# Protein content of stable human kidney transplant biopsies (FFPE) [1-368 of 1104]

Needle biopsies from kidney transplants with stable graft function were formalin-fixed and paraffin-embedded as in routine pathology, then deparaffinized, digested and analysed by label-free mass spectrometry. These biopsies serve as the non-injured reference against which rejection and viral nephropathy are compared.

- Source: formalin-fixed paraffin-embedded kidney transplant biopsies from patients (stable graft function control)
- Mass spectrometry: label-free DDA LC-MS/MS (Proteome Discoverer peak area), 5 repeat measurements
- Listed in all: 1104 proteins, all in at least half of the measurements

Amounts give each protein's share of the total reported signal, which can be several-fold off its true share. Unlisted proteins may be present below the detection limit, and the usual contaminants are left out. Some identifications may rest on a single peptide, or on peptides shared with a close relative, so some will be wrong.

gene	description	abundance (%)	found_in
HBB	Hemoglobin subunit beta	5.4	5/5
ACTB	Actin, cytoplasmic 1	3.8	5/5
ALB	Albumin	3.3	5/5
HBA1	Hemoglobin subunit alpha	2.6	5/5
HBD	Hemoglobin subunit delta	2.5	5/5
ACTA2	Actin, aortic smooth muscle	1.3	3/5
H4C1	Histone H4	1.2	5/5
H2BC12	Histone H2B type 1-K	1.2	5/5
ALDOB	Fructose-bisphosphate aldolase B	1.1	5/5
ATP5F1B	ATP synthase F(1) complex subunit beta, mitochondrial	1.1	5/5
GAPDH	Glyceraldehyde-3-phosphate dehydrogenase	1.1	5/5
GATM	Glycine amidinotransferase, mitochondrial	1.1	5/5
ATP5F1A	ATP synthase F(1) complex subunit alpha, mitochondrial	1	5/5
H2BC11	Histone H2B type 1-J	1	4/5
H2AC12	Histone H2A type 1-H	0.96	5/5
ENO1	Alpha-enolase	0.9	5/5
LDHB	L-lactate dehydrogenase B chain	0.79	5/5
TUBA1A	Tubulin alpha-1A chain	0.77	5/5
H2AC20	Histone H2A type 2-C	0.76	4/5
FBP1	Fructose-1,6-bisphosphatase 1	0.72	5/5
ASS1	Argininosuccinate synthase	0.69	5/5
TUBB4B	Tubulin beta-4B chain	0.66	5/5
ACAT1	Acetyl-CoA acetyltransferase, mitochondrial	0.61	5/5
TUBA1C	Tubulin alpha-1C chain	0.61	4/5
TUBB4A	Tubulin beta-4A chain	0.61	5/5
TUBB	Tubulin beta chain	0.61	5/5
GSTA1	Glutathione S-transferase A1	0.61	5/5
ACY1	Aminoacylase-1	0.6	5/5
ALDH6A1	Methylmalonate-semialdehyde/malonate-semialdehyde dehydrogenase [acylating], mitochondrial	0.59	5/5
KRT8	Keratin, type II cytoskeletal 8	0.59	5/5
TUBB2B	Tubulin beta-2B chain	0.58	5/5
H2AZ1	Histone H2A.Z	0.57	5/5
TUBB2A	Tubulin beta-2A chain	0.57	4/5
TUBA4A	Tubulin alpha-4A chain	0.57	5/5
SLC25A5	ADP/ATP translocase 2	0.5	5/5
EEF1A1	Elongation factor 1-alpha 1	0.49	5/5
PCK2	Phosphoenolpyruvate carboxykinase [GTP], mitochondrial	0.49	5/5
ECHS1	Enoyl-CoA hydratase, mitochondrial	0.48	5/5
PEBP1	Phosphatidylethanolamine-binding protein 1	0.45	5/5
ALDH4A1	Delta-1-pyrroline-5-carboxylate dehydrogenase, mitochondrial	0.45	5/5
KRT7	Keratin, type II cytoskeletal 7	0.44	5/5
SLC25A6	ADP/ATP translocase 3	0.42	5/5
ACAA2	3-ketoacyl-CoA thiolase, mitochondrial	0.4	5/5
H2AC1	Histone H2A type 1-A	0.38	4/5
ALDH2	Aldehyde dehydrogenase, mitochondrial	0.37	5/5
ACSM2A	Acyl-coenzyme A synthetase ACSM2A, mitochondrial	0.36	5/5
ACSM2B	Acyl-coenzyme A synthetase ACSM2B, mitochondrial	0.36	5/5
TUBB3	Tubulin beta-3 chain	0.35	3/5
SLC25A4	ADP/ATP translocase 1	0.34	5/5
HSPD1	60 kDa heat shock protein, mitochondrial	0.34	5/5
DPEP1	Dipeptidase 1	0.34	5/5
VIM	Vimentin	0.34	5/5
GLUD1	Glutamate dehydrogenase 1, mitochondrial	0.34	5/5
AIFM1	Apoptosis-inducing factor 1, mitochondrial	0.33	5/5
GPX3	Glutathione peroxidase 3	0.32	5/5
CNDP2	Cytosolic non-specific dipeptidase	0.32	5/5
PGK1	Phosphoglycerate kinase 1	0.32	5/5
AGMAT	Guanidino acid hydrolase, mitochondrial	0.32	5/5
PPIA	Peptidyl-prolyl cis-trans isomerase A	0.31	5/5
MSN	Moesin	0.31	5/5
UBC	Polyubiquitin-C	0.3	5/5
MDH2	Malate dehydrogenase, mitochondrial	0.3	5/5
BHMT	Betaine--homocysteine S-methyltransferase 1	0.3	5/5
AKR1A1	Aldo-keto reductase family 1 member A1	0.29	5/5
PRDX1	Peroxiredoxin-1	0.29	5/5
ACADM	Medium-chain specific acyl-CoA dehydrogenase, mitochondrial	0.28	5/5
ACO2	Aconitate hydratase, mitochondrial	0.28	5/5
PRDX3	Thioredoxin-dependent peroxide reductase, mitochondrial	0.28	5/5
EZR	Ezrin	0.27	5/5
CRYZ	Quinone oxidoreductase	0.27	5/5
RDX	Radixin	0.26	5/5
MT-CO2	Cytochrome c oxidase subunit 2	0.26	5/5
HSPA8	Heat shock cognate 71 kDa protein	0.25	5/5
ECH1	Delta(3,5)-Delta(2,4)-dienoyl-CoA isomerase, mitochondrial	0.25	5/5
BDH2	Dehydrogenase/reductase SDR family member 6	0.25	5/5
IDH2	Isocitrate dehydrogenase [NADP], mitochondrial	0.25	5/5
TST	Thiosulfate sulfurtransferase	0.24	5/5
TPI1	Triosephosphate isomerase	0.24	5/5
HSPB1	Heat shock protein beta-1	0.24	5/5
YWHAE	14-3-3 protein epsilon	0.23	5/5
AK4	Adenylate kinase 4, mitochondrial	0.23	5/5
CA2	Carbonic anhydrase 2	0.23	5/5
PNP	Purine nucleoside phosphorylase	0.22	5/5
DLST	Dihydrolipoyllysine-residue succinyltransferase component of 2-oxoglutarate dehydrogenase complex, mitochondrial	0.22	5/5
CBR1	Carbonyl reductase [NADPH] 1	0.22	5/5
CRYL1	Lambda-crystallin homolog	0.22	5/5
HSP90AA1	Heat shock protein HSP 90-alpha	0.22	5/5
HSP90AB1	Heat shock protein HSP 90-beta	0.22	5/5
HSPE1	10 kDa heat shock protein, mitochondrial	0.21	5/5
ABAT	4-aminobutyrate aminotransferase, mitochondrial	0.21	5/5
HSPA9	Stress-70 protein, mitochondrial	0.21	5/5
RIDA	2-iminobutanoate/2-iminopropanoate deaminase	0.21	5/5
KRT18	Keratin, type I cytoskeletal 18	0.21	5/5
CALB1	Calbindin	0.2	5/5
PDHA1	Pyruvate dehydrogenase E1 component subunit alpha, somatic form, mitochondrial	0.2	5/5
PRDX6	Peroxiredoxin-6	0.2	5/5
BHMT2	S-methylmethionine--homocysteine S-methyltransferase BHMT2	0.2	5/5
ANPEP	Aminopeptidase N	0.19	5/5
ATP5PO	ATP synthase peripheral stalk subunit OSCP, mitochondrial	0.19	5/5
DCXR	L-xylulose reductase	0.19	5/5
UGT2B7	UDP-glucuronosyltransferase 2B7	0.19	5/5
HSPA1B	Heat shock 70 kDa protein 1B	0.19	5/5
MDH1	Malate dehydrogenase, cytoplasmic	0.19	5/5
SLC25A3	Solute carrier family 25 member 3	0.19	5/5
ACTN1	Alpha-actinin-1	0.19	5/5
APOA1	Apolipoprotein A-I	0.19	5/5
ANXA5	Annexin A5	0.18	5/5
SUCLG2	Succinate--CoA ligase [GDP-forming] subunit beta, mitochondrial	0.18	5/5
YWHAZ	14-3-3 protein zeta/delta	0.18	5/5
HADH	Hydroxyacyl-coenzyme A dehydrogenase, mitochondrial	0.18	5/5
ACTN4	Alpha-actinin-4	0.18	5/5
H3-3A	Histone H3.3	0.18	4/5
KHK	Ketohexokinase	0.17	5/5
YWHAH	14-3-3 protein eta	0.17	5/5
GOT2	Aspartate aminotransferase, mitochondrial	0.17	5/5
YWHAB	14-3-3 protein beta/alpha	0.17	5/5
SHMT1	Serine hydroxymethyltransferase, cytosolic	0.17	5/5
EHHADH	Peroxisomal bifunctional enzyme	0.16	5/5
CRYAB	Alpha-crystallin B chain	0.16	5/5
ALDH1A1	Aldehyde dehydrogenase 1A1	0.16	5/5
HADHA	Trifunctional enzyme subunit alpha, mitochondrial	0.16	5/5
AHCY	Adenosylhomocysteinase	0.16	5/5
PFN1	Profilin-1	0.16	5/5
CAT	Catalase	0.16	5/5
HIBCH	3-hydroxyisobutyryl-CoA hydrolase, mitochondrial	0.16	5/5
AK2	Adenylate kinase 2, mitochondrial	0.15	5/5
GPD1	Glycerol-3-phosphate dehydrogenase [NAD(+)], cytoplasmic	0.15	5/5
PRDX2	Peroxiredoxin-2	0.15	5/5
TRAP1	Heat shock protein 75 kDa, mitochondrial	0.15	4/5
CTSD	Cathepsin D	0.15	5/5
YWHAG	14-3-3 protein gamma	0.15	5/5
PBLD	Phenazine biosynthesis-like domain-containing protein	0.15	5/5
DDC	Aromatic-L-amino-acid decarboxylase	0.15	5/5
KRT19	Keratin, type I cytoskeletal 19	0.15	5/5
YWHAQ	14-3-3 protein theta	0.15	5/5
DECR1	2,4-dienoyl-CoA reductase [(3E)-enoyl-CoA-producing], mitochondrial	0.14	5/5
PKM	Pyruvate kinase PKM	0.14	5/5
TUFM	Elongation factor Tu, mitochondrial	0.14	5/5
TXN	Thioredoxin	0.14	5/5
UGT1A9	UDP-glucuronosyltransferase 1A9	0.14	5/5
NAT8	N-acetyltransferase 8	0.14	5/5
SERPINA1	Alpha-1-antitrypsin	0.14	5/5
TKFC	Triokinase/FMN cyclase	0.14	5/5
ETFA	Electron transfer flavoprotein subunit alpha, mitochondrial	0.14	5/5
LDHA	L-lactate dehydrogenase A chain	0.14	5/5
ATP5MF	ATP synthase F(0) complex subunit f, mitochondrial	0.13	5/5
ATP5F1C	ATP synthase F(1) complex subunit gamma, mitochondrial	0.13	5/5
ATP1A1	Sodium/potassium-transporting ATPase subunit alpha-1	0.13	5/5
C11orf54	Ester hydrolase C11orf54	0.13	5/5
ETFB	Electron transfer flavoprotein subunit beta	0.13	5/5
PHB2	Prohibitin-2	0.13	5/5
SOD2	Superoxide dismutase [Mn], mitochondrial	0.13	5/5
DLD	Dihydrolipoyl dehydrogenase, mitochondrial	0.12	5/5
GLYAT	Glycine N-acyltransferase	0.12	5/5
SLC25A11	Mitochondrial 2-oxoglutarate/malate carrier protein	0.12	5/5
ALDH7A1	Alpha-aminoadipic semialdehyde dehydrogenase	0.12	5/5
ACADVL	Very long-chain specific acyl-CoA dehydrogenase, mitochondrial	0.12	5/5
PRDX5	Peroxiredoxin-5, mitochondrial	0.12	5/5
HNRNPA2B1	Heterogeneous nuclear ribonucleoproteins A2/B1	0.12	5/5
CYB5A	Cytochrome b5	0.12	5/5
IGKC	Immunoglobulin kappa constant	0.12	5/5
GRHPR	Glyoxylate reductase/hydroxypyruvate reductase	0.11	5/5
H3-5	Histone H3.3C	0.11	4/5
PCCB	Propionyl-CoA carboxylase beta chain, mitochondrial	0.11	5/5
ATP5MG	ATP synthase F(0) complex subunit g, mitochondrial	0.11	4/5
ANXA4	Annexin A4	0.11	5/5
FABP1	Fatty acid-binding protein, liver	0.11	5/5
LYZ	Lysozyme C	0.11	5/5
HADHB	Trifunctional enzyme subunit beta, mitochondrial	0.11	5/5
PCK1	Phosphoenolpyruvate carboxykinase, cytosolic [GTP]	0.11	5/5
PHB1	Prohibitin 1	0.11	5/5
MTCH2	Mitochondrial carrier homolog 2	0.11	5/5
ARF3	ADP-ribosylation factor 3	0.11	5/5
ATP5PB	ATP synthase peripheral stalk subunit b, mitochondrial	0.11	5/5
NHERF1	Na(+)/H(+) exchange regulatory cofactor NHE-RF1	0.11	5/5
GPI	Glucose-6-phosphate isomerase	0.11	5/5
PTGR1	Prostaglandin reductase 1	0.11	5/5
UQCRC2	Cytochrome b-c1 complex subunit 2, mitochondrial	0.1	5/5
SDHA	Succinate dehydrogenase [ubiquinone] flavoprotein subunit, mitochondrial	0.1	5/5
TTR	Transthyretin	0.1	5/5
ACSF2	Medium-chain acyl-CoA ligase ACSF2, mitochondrial	0.1	5/5
ACAA1	3-ketoacyl-CoA thiolase, peroxisomal	0.1	5/5
AKR7A2	Aflatoxin B1 aldehyde reductase member 2	0.099	5/5
ALDH1B1	Aldehyde dehydrogenase X, mitochondrial	0.099	5/5
CMBL	Carboxymethylenebutenolidase homolog	0.099	5/5
ACO1	Cytoplasmic aconitate hydratase	0.097	5/5
TF	Serotransferrin	0.097	5/5
IDH1	Isocitrate dehydrogenase [NADP] cytoplasmic	0.097	5/5
MME	Neprilysin	0.094	5/5
TAGLN	Transgelin	0.093	5/5
DNPH1	5-hydroxymethyl-dUMP N-hydrolase	0.093	5/5
RAB10	Ras-related protein Rab-10	0.092	5/5
MTARC2	Mitochondrial amidoxime reducing component 2	0.091	5/5
RAB1B	Ras-related protein Rab-1B	0.09	4/5
ATP6V1A	V-type proton ATPase catalytic subunit A	0.089	5/5
HIBADH	3-hydroxyisobutyrate dehydrogenase, mitochondrial	0.089	5/5
SFXN2	Sideroflexin-2	0.089	5/5
MGST3	Glutathione S-transferase 3, mitochondrial	0.088	5/5
FMO1	Flavin-containing monooxygenase 1	0.088	5/5
MAOB	Amine oxidase [flavin-containing] B	0.087	5/5
ECI1	Enoyl-CoA delta isomerase 1, mitochondrial	0.087	5/5
HGD	Homogentisate 1,2-dioxygenase	0.086	5/5
AKR7A3	Aldo-keto reductase family 7 member A3	0.086	5/5
FTCD	Formimidoyltransferase-cyclodeaminase	0.085	5/5
NDUFS3	NADH dehydrogenase [ubiquinone] iron-sulfur protein 3, mitochondrial	0.085	5/5
RAP1BL	Ras-related protein Rap-1b-like protein	0.085	3/5
ABHD14B	Putative protein-lysine deacylase ABHD14B	0.084	5/5
ARF4	ADP-ribosylation factor 4	0.084	3/5
HSD17B10	3-hydroxyacyl-CoA dehydrogenase type-2	0.084	5/5
PDHB	Pyruvate dehydrogenase E1 component subunit beta, mitochondrial	0.084	5/5
SORD	Sorbitol dehydrogenase	0.083	5/5
EML4	Echinoderm microtubule-associated protein-like 4	0.083	4/5
DHRS4	Dehydrogenase/reductase SDR family member 4	0.083	5/5
IGHG1	Immunoglobulin heavy constant gamma 1	0.083	4/5
GSTO1	Glutathione S-transferase omega-1	0.081	5/5
TPM3	Tropomyosin alpha-3 chain	0.08	4/5
DPP4	Dipeptidyl peptidase 4	0.08	5/5
GSTP1	Glutathione S-transferase P	0.08	5/5
ANXA2	Annexin A2	0.08	5/5
NDUFA9	NADH dehydrogenase [ubiquinone] 1 alpha subcomplex subunit 9, mitochondrial	0.079	5/5
UQCRC1	Cytochrome b-c1 complex subunit 1, mitochondrial	0.078	5/5
QDPR	Dihydropteridine reductase	0.078	5/5
HNRNPA1L2	Heterogeneous nuclear ribonucleoprotein A1-like 2	0.077	5/5
FH	Fumarate hydratase, mitochondrial	0.076	5/5
GALM	Galactose mutarotase	0.075	5/5
ATP6V1B2	V-type proton ATPase subunit B, brain isoform	0.074	5/5
ATP6V1E1	V-type proton ATPase subunit E 1	0.074	5/5
GGT3P	Putative glutathione hydrolase 3 proenzyme	0.074	3/5
HSP90B1	Endoplasmin	0.074	5/5
PC	Pyruvate carboxylase, mitochondrial	0.073	5/5
HPD	4-hydroxyphenylpyruvate dioxygenase	0.073	5/5
MACROD1	ADP-ribose glycohydrolase MACROD1	0.073	5/5
GDI2	Rab GDP dissociation inhibitor beta	0.073	5/5
LAP3	Cytosol aminopeptidase	0.072	5/5
CYB5R3	NADH-cytochrome b5 reductase 3	0.072	5/5
COX4I1	Cytochrome c oxidase subunit 4 isoform 1, mitochondrial	0.072	5/5
ECHDC3	Enoyl-CoA hydratase domain-containing protein 3, mitochondrial	0.071	5/5
ATP5F1D	ATP synthase F(1) complex subunit delta, mitochondrial	0.07	5/5
TPM4	Tropomyosin alpha-4 chain	0.07	5/5
TKT	Transketolase	0.069	5/5
PKLR	Pyruvate kinase PKLR	0.069	5/5
SHMT2	Serine hydroxymethyltransferase, mitochondrial	0.069	5/5
FBP2	Fructose-1,6-bisphosphatase isozyme 2	0.069	5/5
HOGA1	4-hydroxy-2-oxoglutarate aldolase, mitochondrial	0.068	5/5
VDAC1	Non-selective voltage-gated ion channel VDAC1	0.068	5/5
GOT1	Aspartate aminotransferase, cytoplasmic	0.068	5/5
AGXT2	Alanine--glyoxylate aminotransferase 2, mitochondrial	0.068	5/5
UQCRFS1	Cytochrome b-c1 complex subunit Rieske, mitochondrial	0.067	5/5
ALDH1L1	Cytosolic 10-formyltetrahydrofolate dehydrogenase	0.067	5/5
CRYM	Ketimine reductase mu-crystallin	0.067	5/5
FABP3	Fatty acid-binding protein, heart	0.066	5/5
PCCA	Propionyl-CoA carboxylase alpha chain, mitochondrial	0.066	5/5
HSPA5	Endoplasmic reticulum chaperone BiP	0.066	5/5
CFL1	Cofilin-1	0.065	5/5
ADH5	Alcohol dehydrogenase class-3	0.065	5/5
GLYATL1	Glycine N-acyltransferase-like protein 1	0.065	5/5
H1-2	Histone H1.2	0.065	4/5
ACADSB	Short/branched chain specific acyl-CoA dehydrogenase, mitochondrial	0.064	5/5
ALDOA	Fructose-bisphosphate aldolase A	0.063	5/5
CHDH	Choline dehydrogenase, mitochondrial	0.063	5/5
FTL	Ferritin light chain	0.063	5/5
SELENBP1	Methanethiol oxidase	0.063	5/5
CTSC	Dipeptidyl peptidase 1	0.062	4/5
HNRNPC	Heterogeneous nuclear ribonucleoproteins C1/C2	0.062	5/5
CS	Citrate synthase, mitochondrial	0.062	5/5
ALAD	Delta-aminolevulinic acid dehydratase	0.061	5/5
ANXA6	Annexin A6	0.061	5/5
OCIAD2	OCIA domain-containing protein 2	0.061	5/5
SDHB	Succinate dehydrogenase [ubiquinone] iron-sulfur subunit, mitochondrial	0.061	5/5
GSTM3	Glutathione S-transferase Mu 3	0.06	5/5
PEPD	Xaa-Pro dipeptidase	0.059	5/5
ISOC2	Isochorismatase domain-containing protein 2	0.059	5/5
TMT1A	Thiol S-methyltransferase TMT1A	0.059	5/5
OGDH	2-oxoglutarate dehydrogenase complex component E1	0.058	5/5
VDAC2	Non-selective voltage-gated ion channel VDAC2	0.058	5/5
UBA1	Ubiquitin-like modifier-activating enzyme 1	0.058	5/5
GSTK1	Glutathione S-transferase kappa 1	0.058	5/5
ARHGDIA	Rho GDP-dissociation inhibitor 1	0.058	5/5
NIPSNAP1	Protein NipSnap homolog 1	0.057	5/5
PPIB	Peptidyl-prolyl cis-trans isomerase B	0.057	5/5
CLTC	Clathrin heavy chain 1	0.057	5/5
CYCS	Cytochrome c	0.057	5/5
COX5A	Cytochrome c oxidase subunit 5A, mitochondrial	0.056	5/5
RPS10	Small ribosomal subunit protein eS10	0.056	5/5
SFXN1	Sideroflexin-1	0.056	5/5
PDIA6	Protein disulfide-isomerase A6	0.056	5/5
SLC25A1	Tricarboxylate transport protein, mitochondrial	0.056	5/5
AKR1C3	Aldo-keto reductase family 1 member C3	0.056	5/5
LRP2	Low-density lipoprotein receptor-related protein 2	0.055	5/5
NDUFS1	NADH-ubiquinone oxidoreductase 75 kDa subunit, mitochondrial	0.055	5/5
CDC42	Cell division control protein 42 homolog	0.055	5/5
HNRNPA1	Heterogeneous nuclear ribonucleoprotein A1	0.054	3/5
RPS3	Small ribosomal subunit protein uS3	0.054	5/5
PDIA3	Protein disulfide-isomerase A3	0.053	5/5
CA1	Carbonic anhydrase 1	0.053	5/5
HSPA6	Heat shock 70 kDa protein 6	0.053	3/5
AMBP	Protein AMBP	0.053	5/5
HNRNPD	Heterogeneous nuclear ribonucleoprotein D0	0.053	4/5
RPS24	Small ribosomal subunit protein eS24	0.053	4/5
EIF5A2	Eukaryotic translation initiation factor 5A-2	0.052	4/5
GGT1	Glutathione hydrolase 1 proenzyme	0.052	3/5
HDHD3	Haloacid dehalogenase-like hydrolase domain-containing protein 3	0.052	5/5
FAH	Fumarylacetoacetase	0.052	5/5
THY1	Thy-1 membrane glycoprotein	0.051	5/5
GGH	Gamma-glutamyl hydrolase	0.051	5/5
GNPDA1	Glucosamine-6-phosphate deaminase 1	0.051	5/5
ALDH9A1	4-trimethylaminobutyraldehyde dehydrogenase	0.051	5/5
ALDOC	Fructose-bisphosphate aldolase C	0.051	5/5
COL18A1	Collagen alpha-1(XVIII) chain	0.051	5/5
SLC25A13	Electrogenic aspartate/glutamate antiporter SLC25A13, mitochondrial	0.05	5/5
NDUFS2	NADH dehydrogenase [ubiquinone] iron-sulfur protein 2, mitochondrial	0.05	5/5
RPS7	Small ribosomal subunit protein eS7	0.05	5/5
ACADS	Short-chain specific acyl-CoA dehydrogenase, mitochondrial	0.05	5/5
COTL1	Coactosin-like protein	0.05	5/5
AQP1	Aquaporin-1	0.05	5/5
CKB	Creatine kinase B-type	0.05	5/5
TAGLN2	Transgelin-2	0.05	5/5
ACOT13	Acyl-coenzyme A thioesterase 13	0.049	5/5
PGAM1	Phosphoglycerate mutase 1	0.049	5/5
RPSA	Small ribosomal subunit protein uS2	0.049	5/5
VDAC3	Non-selective voltage-gated ion channel VDAC3	0.049	4/5
MYL6	Myosin light polypeptide 6	0.049	5/5
ATP1B1	Sodium/potassium-transporting ATPase subunit beta-1	0.049	5/5
NQO2	Ribosyldihydronicotinamide dehydrogenase [quinone]	0.049	5/5
EEF2	Elongation factor 2	0.049	5/5
MGST1	Microsomal glutathione S-transferase 1	0.049	5/5
ARPC4	Actin-related protein 2/3 complex subunit 4	0.048	5/5
TPM1	Tropomyosin alpha-1 chain	0.048	4/5
DPYS	Dihydropyrimidinase	0.048	5/5
CANX	Calnexin	0.047	5/5
PRODH2	Hydroxyproline dehydrogenase	0.047	5/5
SPTAN1	Spectrin alpha chain, non-erythrocytic 1	0.047	5/5
BPHL	Serine hydrolase BPHL	0.046	5/5
HNRNPK	Heterogeneous nuclear ribonucleoprotein K	0.046	5/5
RPL14	Large ribosomal subunit protein eL14	0.046	3/5
GDA	Guanine deaminase	0.046	5/5
ATP6V1G1	V-type proton ATPase subunit G 1	0.045	5/5
DDT	D-dopachrome decarboxylase	0.045	4/5
RAB5C	Ras-related protein Rab-5C	0.045	5/5
GLS	Glutaminase kidney isoform, mitochondrial	0.045	5/5
BLVRB	Flavin reductase (NADPH)	0.045	5/5
PARK7	Parkinson disease protein 7	0.045	5/5
NIT1	Deaminated glutathione amidase	0.045	3/5
EPHX2	Bifunctional epoxide hydrolase 2	0.044	5/5
OGDHL	2-oxoglutarate dehydrogenase-like, mitochondrial	0.044	5/5
PGRMC1	Membrane-associated progesterone receptor component 1	0.044	5/5
DMGDH	Dimethylglycine dehydrogenase, mitochondrial	0.044	5/5
SPR	Sepiapterin reductase	0.044	5/5
GNS	N-acetylglucosamine-6-sulfatase	0.044	5/5
SYPL1	Synaptophysin-like protein 1	0.044	5/5
PSAT1	Phosphoserine aminotransferase	0.043	5/5
QPRT	Nicotinate-nucleotide pyrophosphorylase [carboxylating]	0.043	5/5
IGHG2	Immunoglobulin heavy constant gamma 2	0.043	3/5
TUBAL3	Tubulin alpha chain-like 3	0.043	5/5
C3	Complement C3	0.043	5/5
DDAH1	N(G),N(G)-dimethylarginine dimethylaminohydrolase 1	0.042	5/5
DAB2	Disabled homolog 2	0.042	5/5
RAP1B	Ras-related protein Rap-1b	0.042	5/5
GDI1	Rab GDP dissociation inhibitor alpha	0.041	5/5
FAHD1	Oxaloacetate tautomerase FAHD1, mitochondrial	0.041	5/5
RENBP	N-acylglucosamine 2-epimerase	0.041	5/5
AUH	Methylglutaconyl-CoA hydratase, mitochondrial	0.041	5/5
IVD	Isovaleryl-CoA dehydrogenase, mitochondrial	0.041	5/5
RAB14	Ras-related protein Rab-14	0.041	4/5
HSD11B2	11-beta-hydroxysteroid dehydrogenase type 2	0.041	5/5
ACSL1	Long-chain-fatty-acid--CoA ligase 1	0.041	5/5
CUBN	Cubilin	0.041	5/5
TPP1	Tripeptidyl-peptidase 1	0.04	5/5

Hemoglobin chains and albumin rank near the top because a biopsy core carries blood and plasma with it. Below them come proximal-tubule metabolic enzymes such as aldolase B, glycine amidinotransferase, fructose-1,6-bisphosphatase, argininosuccinate synthase and the ACSM2 acyl-CoA synthetases, as expected for renal cortex. Fixation and paraffin embedding favour abundant, stable proteins, so low-abundance entries are less reliable.